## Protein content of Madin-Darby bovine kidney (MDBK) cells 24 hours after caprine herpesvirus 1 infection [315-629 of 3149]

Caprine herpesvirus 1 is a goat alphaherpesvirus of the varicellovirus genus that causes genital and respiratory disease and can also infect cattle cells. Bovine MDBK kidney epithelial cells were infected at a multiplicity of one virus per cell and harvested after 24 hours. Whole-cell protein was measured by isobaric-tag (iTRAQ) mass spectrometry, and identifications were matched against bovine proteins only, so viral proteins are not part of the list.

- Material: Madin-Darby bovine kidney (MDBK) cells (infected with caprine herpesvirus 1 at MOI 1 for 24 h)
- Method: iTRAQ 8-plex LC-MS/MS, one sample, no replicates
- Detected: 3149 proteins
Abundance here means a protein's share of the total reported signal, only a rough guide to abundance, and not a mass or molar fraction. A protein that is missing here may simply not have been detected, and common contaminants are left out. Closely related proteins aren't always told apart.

315. LIMA1 (LIM domain and actin binding 1) [E1BDU8]  0.076%
316. VASP (Vasodilator-stimulated phosphoprotein) [Q2TA49]  0.076%
317. ACAT2 (Acetyl-CoA acetyltransferase 2) [Q17QI3]  0.076%
318. AK3 (GTP:AMP phosphotransferase AK3, mitochondrial) [P08760]  0.076%
319. RPS18 (Small ribosomal subunit protein uS13) [Q3T0R1]  0.075%
320. UGDH (UDP-glucose 6-dehydrogenase) [P12378]  0.075%
321. RPS11 (Small ribosomal subunit protein uS17) [Q3T0V4]  0.075%
322. RARS1 (Arginine--tRNA ligase, cytoplasmic) [A7YW98]  0.075%
323. HNRNPD (HNRNPD protein) [A6H6Y0]  0.075%
324. SNRPA (U1 small nuclear ribonucleoprotein A) [Q2KIR1]  0.075%
325. SCP2 (Non-specific lipid-transfer protein) [F1MV74]  0.075%
326. RPL18A (Large ribosomal subunit protein eL20) [Q3T003]  0.075%
327. SUPT16H (SPT16 homolog, facilitates chromatin remodeling subunit) [E1BNP8]  0.075%
328. HIST1H1E (Histone cluster 1 H1 family member e) [G3MWV5]  0.075%
329. IMPDH2 (Inosine-5'-monophosphate dehydrogenase 2) [Q3SWY3]  0.074%
330. ATP5F1C (ATP synthase F(1) complex subunit gamma, mitochondrial) [P05631]  0.074%
331. S100A11 (Protein S100) [Q862H7]  0.074%
332. HNRNPR (HNRNPR protein) [A3KMV6]  0.074%
333. SNRNP200 (Small nuclear ribonucleoprotein U5 subunit 200) [E1BH78]  0.074%
334. PLS3 (Plastin-3) [F1MSB7]  0.073%
335. ATP2A2 (Calcium-transporting ATPase) [F1MPR3]  0.073%
336. RPL17 (Large ribosomal subunit protein uL22) [Q3T025]  0.073%
337. MCM7 (DNA replication licensing factor MCM7) [Q3ZBH9]  0.073%
338. MYL9 (Myosin regulatory light polypeptide 9) [Q5E9E2]  0.072%
339. ACADVL (Very long-chain specific acyl-CoA dehydrogenase, mitochondrial) [P48818]  0.072%
340. PPP2R1A (Alpha isoform of regulatory subunit A, protein phosphatase 2) [A5D973]  0.072%
341. NEXN (Nexilin F-actin binding protein) [E1BDF0]  0.072%
342. PGM2 (PGM2 protein) [A6QQ11]  0.072%
343. RAB1B (Ras-related protein Rab-1B) [Q2HJH2]  0.072%
344. RPL10A (Large ribosomal subunit protein uL1) [Q5E9E6]  0.072%
345. RTCB (RNA-splicing ligase RtcB homolog) [Q5E9T9]  0.071%
346. DLD (Dihydrolipoyl dehydrogenase, mitochondrial) [F1N206]  0.071%
347. LASP1 (LIM and SH3 domain protein 1) [Q3B7M5]  0.071%
348. COPG1 (Coatomer subunit gamma) [A0A140T886]  0.071%
349. DDB1 (DNA damage-binding protein 1) [A1A4K3]  0.07%
350. PRDX2 (Peroxiredoxin-2) [Q9BGI3]  0.07%
351. SF3A1 (Splicing factor 3A subunit 1) [A2VDN6]  0.07%
352. STAT1 (Signal transducer and activator of transcription) [E1BPP7]  0.07%
353. ARCN1 (Coatomer subunit delta) [P53619]  0.07%
354. RDX (Radixin) [F1MJJ8]  0.07%
355. ATP6V1A (V-type proton ATPase catalytic subunit A) [P31404]  0.07%
356. ACTR3 (Actin-related protein 3) [P61157]  0.07%
357. LAP3 (Cytosol aminopeptidase) [P00727]  0.07%
358. U2AF2 (U2 snRNP auxiliary factor large subunit) [Q24JZ8]  0.07%
359. RPS15A (Small ribosomal subunit protein uS8) [Q76I82]  0.07%
360. PRDX6 (Peroxiredoxin-6) [O77834]  0.07%
361. PSMC5 (26S proteasome regulatory subunit 8) [P62194]  0.07%
362. SF3B3 (Splicing factor 3B subunit 3) [A0JN52]  0.069%
363. EIF5B (Eukaryotic translation initiation factor 5B) [F1N6Y7]  0.069%
364. RPL27 (Large ribosomal subunit protein eL27) [P61356]  0.069%
365. LOC100337367 (Tumor protein, translationally-controlled 1-like) [M5FK91]  0.069%
366. NAA15 (N(alpha)-acetyltransferase 15, NatA auxiliary subunit) [F1N4V5]  0.069%
367. CKAP5 (Cytoskeleton associated protein 5) [E1B7K5]  0.069%
368. G6PD (Glucose-6-phosphate 1-dehydrogenase) [F1MMK2]  0.069%
369. DCTN2 (Dynactin subunit 2) [Q3ZCF0]  0.069%
370. IPO5 (Importin 5) [F1MPE5]  0.068%
371. RPL7 (Large ribosomal subunit protein uL30) [Q58DT1]  0.068%
372. AARSD1 (Alanyl-tRNA-editing protein Aarsd1) [E1BP20]  0.068%
373. SLC12A2 (Solute carrier family 12 member 2) [F1MS08]  0.068%
374. NNT (NAD(P) transhydrogenase, mitochondrial) [P11024]  0.068%
375. LGALS3 (Galectin) [A6QLZ0]  0.068%
376. RPL30 (Large ribosomal subunit protein eL30) [Q3T0D5]  0.068%
377. RTRAF (Chromosome 14 open reading frame 166 ortholog) [Q3T0S7]  0.068%
378. RPS25 (Small ribosomal subunit protein eS25) [Q56JX5]  0.067%
379. TNPO1 (Transportin-1) [Q3SYU7]  0.067%
380. ACIN1 (Apoptotic chromatin condensation inducer 1) [F1MQG6]  0.067%
381. EFTUD2 (116 kDa U5 small nuclear ribonucleoprotein component) [A4FUD3]  0.067%
382. PFAS (Phosphoribosylformylglycinamidine synthase) [F1N4K1]  0.067%
383. PSMC3 (Proteasome 26S subunit, ATPase 3) [F1MWE0]  0.067%
384. H1FX (H1 histone family member X) [F1MMU4]  0.067%
385. ESYT1 (Extended synaptotagmin 1) [A0JN43]  0.067%
386. VARS (Valyl-tRNA synthetase) [E1BLV6]  0.067%
387. EIF2S3 (Eukaryotic translation initiation factor 2 subunit 3) [Q2KHU8]  0.066%
388. LOC512486 (Guanylate binding protein 1) [F1MY62]  0.066%
389. ATP2B1 (Calcium-transporting ATPase) [F1N7J2]  0.066%
390. RPL31 (Large ribosomal subunit protein eL31) [Q56JX3]  0.066%
391. EIF3B (Eukaryotic translation initiation factor 3 subunit B) [A7MB16]  0.066%
392. SEPTIN7 (Septin-7) [F1MIH2]  0.066%
393. CTNNB1 (Catenin beta-1) [Q0VCX4]  0.066%
394. MCM2 (DNA helicase) [F1N506]  0.065%
395. VDAC1 (Voltage-dependent anion-selective channel protein 1) [F1MIN1]  0.065%
396. KARS (Lysine--tRNA ligase) [F1MMK8]  0.065%
397. USP5 (Ubiquitinyl hydrolase 1) [F1N3P2]  0.065%
398. PCNA (Proliferating cell nuclear antigen) [Q3ZBW4]  0.065%
399. MTHFD1L (Monofunctional C1-tetrahydrofolate synthase, mitochondrial) [Q0VCR7]  0.065%
400. CHD4 (Chromodomain helicase DNA binding protein 4) [F1N3F6]  0.065%
401. THOP1 (Thimet oligopeptidase) [A0A140T8A4]  0.064%
402. TFRC (Transferrin receptor) [E1BIG6]  0.064%
403. UBE2N (Ubiquitin-conjugating enzyme E2N-like) [A5D987]  0.064%
404. NSFL1C (NSFL1 cofactor p47) [Q3SZC4]  0.064%
405. EML4 (Echinoderm microtubule associated protein like 4) [F1N1R8]  0.064%
406. PFKL (ATP-dependent 6-phosphofructokinase, liver type) [A1A4J1]  0.064%
407. ARPC1B (Actin-related protein 2/3 complex subunit 1B) [Q58CQ2]  0.063%
408. NHERF1 (Na(+)/H(+) exchange regulatory cofactor NHE-RF1) [Q3SZK8]  0.063%
409. RAB11B (Ras-related protein Rab-11B) [Q3MHP2]  0.063%
410. F1MUU9 (Uncharacterized protein)  0.063%
411. YWHAG (14-3-3 protein gamma) [A7Z057]  0.063%
412. RPL24 (Large ribosomal subunit protein eL24) [Q862I1]  0.063%
413. MYO6 (Unconventional myosin-VI) [E1BPK6]  0.063%
414. CIP29 (Cytokine induced protein 29 kDa) [Q2TBX1]  0.063%
415. MACF1 (Microtubule-actin cross-linking factor 1) [F1N6H4]  0.063%
416. MYO1C (Unconventional myosin-Ic) [Q27966]  0.063%
417. DCTN1 (DCTN1 protein) [A5PKJ3]  0.063%
418. DPYSL2 (Dihydropyrimidinase-related protein 2) [O02675]  0.062%
419. C7orf55-LUC7L2 (C7orf55-LUC7L2 readthrough) [F1MYQ8]  0.062%
420. IPO7 (Importin 7) [E1BGE5]  0.062%
421. GOT2 (Aspartate aminotransferase, mitochondrial) [P12344]  0.062%
422. DLAT (Dihydrolipoyllysine-residue acetyltransferase component of pyruvate dehydrogenase complex) [P11180]  0.062%
423. RPS21 (Small ribosomal subunit protein eS21) [Q32PB8]  0.062%
424. GCLC (Glutamate-cysteine ligase catalytic subunit) [Q32S38]  0.062%
425. AP2B1 (AP-1 complex subunit beta-1) [Q08DS7]  0.061%
426. NPEPPS (Aminopeptidase) [E1BP91]  0.061%
427. PRRC2C (Proline rich coiled-coil 2C) [G3X6B2]  0.061%
428. SBDS (Ribosome maturation protein SBDS) [Q3SWZ6]  0.061%
429. RALY (RALY heterogeneous nuclear ribonucleoprotein) [Q5E952]  0.061%
430. CLUH (Clustered mitochondria protein homolog) [E1BIA7]  0.06%
431. PSIP1 (PC4 and SFRS1-interacting protein) [Q8MJG1]  0.06%
432. ETFB (Electron transfer flavoprotein subunit beta) [Q2TBV3]  0.06%
433. MOV10 (Putative helicase MOV-10) [Q0V8H6]  0.06%
434. PTGES3 (Prostaglandin E synthase 3) [Q3ZBF7]  0.06%
435. PSMA4 (Proteasome subunit alpha type-4) [Q3ZCK9]  0.06%
436. DDX31 (RNA helicase) [F1N5H8]  0.06%
437. EIF3H (Eukaryotic translation initiation factor 3 subunit H) [Q56JZ5]  0.06%
438. MCM4 (DNA helicase) [Q148N1]  0.06%
439. FUS (RNA-binding protein FUS) [Q28009]  0.06%
440. EIF4A3 (Eukaryotic initiation factor 4A-III) [Q2NL22]  0.06%
441. BAG3 (BAG3 protein) [A2VE51]  0.06%
442. DDX17 (DDX17 protein) [A7E307]  0.059%
443. PAK2 (Non-specific serine/threonine protein kinase) [G3MZE2]  0.059%
444. DPP3 (Dipeptidyl peptidase 3) [F2Z4F5]  0.059%
445. PRKCSH (Glucosidase 2 subunit beta) [Q28034]  0.059%
446. CAV1 (Caveolin) [Q3ZBX4]  0.059%
447. ABCE1 (ABCE1 protein) [A4IFE6]  0.059%
448. GLUD1 (Glutamate dehydrogenase 1, mitochondrial) [A0A140T871]  0.059%
449. HNRNPH1 (Heterogeneous nuclear ribonucleoprotein H) [E1BF20]  0.059%
450. HNRNPA0 (Heterogeneous nuclear ribonucleoprotein A0) [F6RSR1]  0.059%
451. GART (Trifunctional purine biosynthetic protein adenosine-3) [Q59A32]  0.059%
452. RPN2 (Dolichyl-diphosphooligosaccharide--protein glycosyltransferase subunit 2) [Q3SZI6]  0.059%
453. RSL1D1 (Ribosomal L1 domain-containing protein 1) [M5FHN8]  0.058%
454. EHD1 (EH domain-containing protein 1) [Q5E9R3]  0.058%
455. OLA1 (Obg-like ATPase 1) [Q2HJ33]  0.058%
456. RAB7A (Ras-related protein Rab-7a) [F1MJQ1]  0.058%
457. ATXN2L (Ataxin 2 like) [E1BJ59]  0.058%
458. USO1 (General vesicular transport factor p115) [P41541]  0.057%
459. SEC31A (SEC31 homolog A, COPII coat complex component) [E1BMP2]  0.057%
460. RPS13 (Small ribosomal subunit protein uS15) [Q56JX8]  0.057%
461. RBBP4 (Histone-binding protein RBBP4) [Q3MHL3]  0.057%
462. RPS12 (Small ribosomal subunit protein eS12) [Q76I81]  0.057%
463. PRMT5 (Protein arginine N-methyltransferase 5) [A7YW45]  0.057%
464. PDIA6 (PDIA6 protein) [A6QNL5]  0.057%
465. PDAP1 (PDGFA associated protein 1) [F1MNS8]  0.057%
466. SLC25A24 (Mitochondrial adenyl nucleotide antiporter SLC25A24) [A5PJZ1]  0.056%
467. PSME1 (Proteasome (Prosome, macropain) activator subunit 1 (PA28 alpha)) [Q2KJE7]  0.056%
468. BCAP31 (B-cell receptor-associated protein 31) [Q5E9F1]  0.056%
469. MYO18A (Myosin XVIIIA) [E1BKQ6]  0.056%
470. ANP32B (Acidic leucine-rich nuclear phosphoprotein 32 family member B) [Q3SZC6]  0.056%
471. PSMC4 (26S proteasome regulatory subunit 6B) [Q3T030]  0.056%
472. CALD1 (Non-muscle caldesmon) [F1MLW0]  0.056%
473. PSMC1 (Proteasome (Prosome, macropain) 26S subunit, ATPase, 1) [A4FUZ3]  0.056%
474. HNRNPL (Uncharacterized protein) [E1BIB4]  0.056%
475. RAD23B (UV excision repair protein RAD23 homolog B) [Q29RK4]  0.056%
476. RPS28 (Small ribosomal subunit protein eS28) [Q56JX6]  0.056%
477. ECHS1 (Enoyl-CoA hydratase, mitochondrial) [Q58DM8]  0.056%
478. SYNCRIP (Synaptotagmin binding cytoplasmic RNA interacting protein) [F1MCT8]  0.056%
479. SNRPA1 (SNRPA1 protein) [A6H788]  0.055%
480. GRPEL1 (GrpE protein homolog 1, mitochondrial) [Q3SZC1]  0.055%
481. HNRNPA3 (Heterogeneous nuclear ribonucleoprotein A3) [E1BEG2]  0.055%
482. CARS (CARS protein) [A4FUC8]  0.055%
483. HMOX2 (Heme oxygenase (Decycling) 2) [F1MTY9]  0.054%
484. SAE1 (SUMO-activating enzyme subunit 1) [A2VE14]  0.054%
485. HNRNPAB (Heterogeneous nuclear ribonucleoprotein A/B) [Q3ZC44]  0.054%
486. FXR1 (Fragile X mental retardation syndrome-related protein 1) [F1N4M9]  0.054%
487. CAVIN1 (Caveolae associated protein 1) [E1BNE7]  0.054%
488. ADH5 (Alcohol dehydrogenase class-3) [Q3ZC42]  0.054%
489. GNB1 (Guanine nucleotide-binding protein G(I)/G(S)/G(T) subunit beta-1) [P62871]  0.054%
490. CDK1 (Cyclin-dependent kinase 1) [P48734]  0.054%
491. RCC2 (RCC2 protein) [A6QL85]  0.053%
492. PSMD11 (26S proteasome non-ATPase regulatory subunit 11) [Q2KI42]  0.053%
493. CAPN2 (Calpain-2 catalytic subunit) [Q27971]  0.053%
494. TRAP1 (Heat shock protein 75 kDa, mitochondrial) [Q2TBI4]  0.053%
495. SSRP1 (FACT complex subunit SSRP1) [A6QQT5]  0.053%
496. KHDRBS1 (KH RNA binding domain containing, signal transduction associated 1) [Q29RQ2]  0.053%
497. KTN1 (KTN1 protein) [A7MB48]  0.053%
498. CAST (Calpastatin) [F1MR96]  0.053%
499. PSMD13 (26S proteasome non-ATPase regulatory subunit 13) [Q5E964]  0.052%
500. RPL38 (Large ribosomal subunit protein eL38) [Q32PB9]  0.052%
501. PLBD2 (Phospholipase B-like) [F1MIH9]  0.052%
502. STRAP (Serine-threonine kinase receptor-associated protein) [Q5E959]  0.052%
503. EIF3E (Eukaryotic translation initiation factor 3 subunit E) [Q3T102]  0.052%
504. UMPS (Uridine 5'-monophosphate synthase) [A0A140T887]  0.052%
505. IFIH1 (Interferon induced with helicase C domain 1) [E1BJZ0]  0.052%
506. IFIT5 (Interferon-induced protein with tetratricopeptide repeats 5) [Q17QZ9]  0.052%
507. MTDH (Metadherin) [Q24JZ4]  0.052%
508. SEC22B (SEC22 homolog B, vesicle trafficking protein (gene/pseudogene)) [F1MLE8]  0.052%
509. DNAJA1 (DnaJ homolog subfamily A member 1) [Q5E954]  0.051%
510. RPL32 (Large ribosomal subunit protein eL32) [Q3SZQ6]  0.051%
511. CCAR2 (Cell cycle and apoptosis regulator 2) [E1B9H3]  0.051%
512. SMC3 (Structural maintenance of chromosomes protein) [A7Z065]  0.051%
513. RPSA (40S ribosomal protein SA) [F8UZU9]  0.051%
514. ATP5PD (ATP synthase peripheral stalk subunit d, mitochondrial) [P13620]  0.051%
515. PC (Pyruvate carboxylase, mitochondrial) [Q29RK2]  0.051%
516. S100A10 (Protein S100-A10) [P60902]  0.051%
517. AIFM1 (Apoptosis inducing factor mitochondria associated 1) [E1BJA2]  0.051%
518. SMC1A (Structural maintenance of chromosomes protein 1A) [O97593]  0.051%
519. UQCRC1 (Cytochrome b-c1 complex subunit 1, mitochondrial) [G1K1X0]  0.051%
520. CNN2 (Calponin-2) [Q3SYU6]  0.051%
521. SARS1 (Serine--tRNA ligase, cytoplasmic) [Q9GMB8]  0.051%
522. COX4I1 (Cytochrome c oxidase subunit 4 isoform 1, mitochondrial) [P00423]  0.051%
523. ARPC5 (Actin-related protein 2/3 complex subunit 5) [G3MXC8]  0.051%
524. PSMD3 (26S proteasome non-ATPase regulatory subunit 3) [Q2KJ46]  0.051%
525. ARHGDIA (Rho GDP-dissociation inhibitor 1) [P19803]  0.05%
526. MAP2K1 (MAP2K1 protein) [Q0VD16]  0.05%
527. LTA4H (Leukotriene A-4 hydrolase) [Q3SZH7]  0.05%
528. FSCN1 (Fascin) [Q3MHK9]  0.05%
529. PNP (Purine nucleoside phosphorylase) [P55859]  0.05%
530. H-FABP (Heart fatty acid-binding protein) [C0LSL0]  0.05%
531. S100A2 (Protein S100-A2) [P10462]  0.05%
532. AFDN (Afadin, adherens junction formation factor) [F1N2X7]  0.05%
533. MVP (Major vault protein) [F1MNN6]  0.049%
534. PLXNB2 (Plexin B2) [G3X755]  0.049%
535. UGGT1 (UDP-glucose glycoprotein glucosyltransferase 1) [E1B9R3]  0.049%
536. CAT (Catalase) [P00432]  0.049%
537. PNPT1 (Polyribonucleotide nucleotidyltransferase 1) [E1BIQ0]  0.049%
538. NSUN2 (NOP2/Sun RNA methyltransferase family member 2) [F1MK61]  0.049%
539. ME1 (Malic enzyme) [B8Y898]  0.049%
540. H1-1 (Histone H1.1) [G3N131]  0.049%
541. RUVBL2 (RuvB-like helicase) [F1MSD2]  0.049%
542. DEK (DEK protein) [A5PJQ1]  0.049%
543. NARS (Asparagine--tRNA ligase, cytoplasmic) [F1MKH6]  0.049%
544. MGC139150 (MGC139150 protein) [A5D7B8]  0.049%
545. UPF1 (UPF1, RNA helicase and ATPase) [E1BEK9]  0.049%
546. AP2M1 (AP-2 complex subunit mu) [Q3ZC13]  0.049%
547. SERPINB6 (Serpin B6) [F1N2A2]  0.048%
548. SNRPD2 (Small nuclear ribonucleoprotein Sm D2) [Q3SZF8]  0.048%
549. TXN (Thioredoxin) [O97680]  0.048%
550. PRPS1 (Ribose-phosphate pyrophosphokinase 1) [Q2HJ58]  0.048%
551. TOP1 (DNA topoisomerase I) [F1MN93]  0.048%
552. DNMT1 (DNA (cytosine-5)-methyltransferase 1) [Q24K09]  0.048%
553. SNX2 (Sorting nexin-2) [F1MZN7]  0.048%
554. SNRPG (Small nuclear ribonucleoprotein G) [Q3ZBL0]  0.048%
555. PSMB6 (Proteasome subunit beta type-6) [Q3MHN0]  0.048%
556. DDX46 (DEAD-box helicase 46) [F1MX40]  0.048%
557. HADHB (Mitochondrial trifunctional protein, beta subunit) [A5D9E7]  0.048%
558. PSAT1 (Phosphoserine aminotransferase) [A6QR28]  0.048%
559. PAICS (Uncharacterized protein) [F1MN04]  0.048%
560. SRSF1 (Serine/arginine-rich splicing factor 1) [Q0VCY7]  0.048%
561. LGALS1 (Galectin-1) [P11116]  0.047%
562. EPB41L2 (Erythrocyte membrane protein band 4.1-like 2 variant 2) [U3Q4C5]  0.047%
563. PODXL (Uncharacterized protein) [F1MLI8]  0.047%
564. NDUFS1 (NADH-ubiquinone oxidoreductase 75 kDa subunit, mitochondrial) [P15690]  0.047%
565. CTBP2 (C-terminal-binding protein 2) [F1N053]  0.047%
566. RBM14 (RNA-binding protein 14) [F1MI47]  0.047%
567. ACO1 (Cytoplasmic aconitate hydratase) [F1MS05]  0.047%
568. ACAT1 (Acetyl-CoA acetyltransferase, mitochondrial) [Q29RZ0]  0.047%
569. LRPAP1 (LDL receptor related protein associated protein 1) [F6RBT3]  0.047%
570. MTAP (S-methyl-5'-thioadenosine phosphorylase) [Q3MHF7]  0.047%
571. TOMM70 (Translocase of outer mitochondrial membrane 70) [Q08E34]  0.047%
572. ATP5IF1 (ATPase inhibitor, mitochondrial) [P01096]  0.047%
573. CORO1C (Coronin) [G3MWI5]  0.047%
574. RPS14 (Ribosomal protein S14) [Q3T076]  0.047%
575. ASRGL1 (Isoaspartyl peptidase/L-asparaginase) [Q32LE5]  0.047%
576. ARPC5L (Actin-related protein 2/3 complex subunit 5-like protein) [Q5E963]  0.046%
577. RPL34 (Ribosomal protein L34) [F1ML72]  0.046%
578. LUZP1 (Leucine zipper protein 1) [E1BKT0]  0.046%
579. CTPS1 (CTP synthase) [A0JNE9]  0.046%
580. ETF1 (Eukaryotic peptide chain release factor subunit 1) [Q0VCX5]  0.046%
581. MSH2 (DNA mismatch repair protein Msh2) [Q3MHE4]  0.046%
582. RPL35A (Large ribosomal subunit protein eL33) [Q56JY1]  0.046%
583. ACAA2 (3-ketoacyl-CoA thiolase, mitochondrial) [Q3T0R7]  0.046%
584. COX6B1 (Cytochrome c oxidase subunit 6B1) [P00429]  0.046%
585. HARS1 (Histidine--tRNA ligase, cytoplasmic) [Q2KI84]  0.046%
586. ATP5PB (ATP synthase peripheral stalk subunit b, mitochondrial) [P13619]  0.046%
587. ABHD14A (Uncharacterized protein) [F1MR63]  0.046%
588. ATP6V1C1 (V-type proton ATPase subunit C 1) [P21282]  0.046%
589. DBN1 (Drebrin 1) [Q1RMT6]  0.046%
590. TCERG1 (Transcription elongation regulator 1) [F1MKU9]  0.046%
591. HMGCS1 (3-hydroxy-3-methylglutaryl coenzyme A synthase) [F6RJG0]  0.045%
592. FAU (Small ribosomal subunit protein eS30) [P62866]  0.045%
593. TRIM21 (E3 ubiquitin-protein ligase TRIM21) [Q7YRV4]  0.045%
594. LOC101902561 (Large ribosomal subunit protein eL21) [G5E6D6]  0.045%
595. RBM12 (RNA binding motif protein 12) [F1MND5]  0.045%
596. PABPC4 (Polyadenylate-binding protein) [A4IFC3]  0.045%
597. NAGA (Alpha-N-acetylgalactosaminidase) [Q1RMM9]  0.045%
598. HMGN1 (Non-histone chromosomal protein HMG-14) [P02316]  0.045%
599. NME1 (Nucleoside diphosphate kinase) [A1A4N9]  0.045%
600. B2M (Beta-2-microglobulin) [P01888]  0.045%
601. EIF2S2 (Eukaryotic translation initiation factor 2 subunit 2) [A0A140T862]  0.045%
602. NUDT21 (Cleavage and polyadenylation specificity factor subunit 5) [Q3ZCA2]  0.045%
603. GALK1 (Galactokinase) [A6H768]  0.044%
604. PRDX5 (Peroxiredoxin-5, mitochondrial) [Q9BGI1]  0.044%
605. ERMP1 (Endoplasmic reticulum metallopeptidase 1) [F1MI95]  0.044%
606. OAT (Ornithine aminotransferase, mitochondrial) [F1MYG0]  0.044%
607. RAB2A (RAB2A, member RAS oncogene family) [Q148J4]  0.044%
608. EIF3I (Eukaryotic translation initiation factor 3 subunit I) [Q5E966]  0.044%
609. FBL (FBL protein) [A6QLX2]  0.044%
610. LARS (LARS protein) [A6QLR2]  0.044%
611. CHMP4B (CHMP4B protein) [Q08E32]  0.043%
612. ELAVL1 (ELAV-like protein) [Q3ZCE2]  0.043%
613. ITGB1 (Integrin beta-1) [P53712]  0.043%
614. NMRAL1 (NmrA-like family domain-containing protein 1) [M5FMU4]  0.043%
615. MICAL1 ([F-actin]-monooxygenase MICAL1) [F1MH07]  0.043%
616. ALDH18A1 (Delta-1-pyrroline-5-carboxylate synthase) [Q2KJH7]  0.043%
617. PDLIM7 (Enigma protein) [A1L5A7]  0.043%
618. PGM1 (Phosphoglucomutase-1) [Q08DP0]  0.043%
619. RPL9 (Large ribosomal subunit protein uL6) [Q3SYR7]  0.043%
620. HSD17B4 (Hydroxysteroid (17-beta) dehydrogenase 4) [Q0IIL6]  0.043%
621. PFDN1 (Prefoldin subunit 1) [Q3SZE2]  0.043%
622. ARPC4 (Actin-related protein 2/3 complex subunit 4) [Q148J6]  0.043%
623. SRI (Sorcin) [Q0IIA3]  0.043%
624. XPO1 (Exportin 1) [E1BE98]  0.043%
625. DNPEP (Aspartyl aminopeptidase) [Q2HJH1]  0.043%
626. CHCHD3 (MICOS complex subunit MIC19) [Q5E9D3]  0.042%
627. UBAP2L (Ubiquitin associated protein 2-like) [A1L505]  0.042%
628. PDLIM5 (PDZ and LIM domain 5) [G3MY19]  0.042%
629. SUCLA2 (Succinate--CoA ligase) [F1MGC0]  0.042%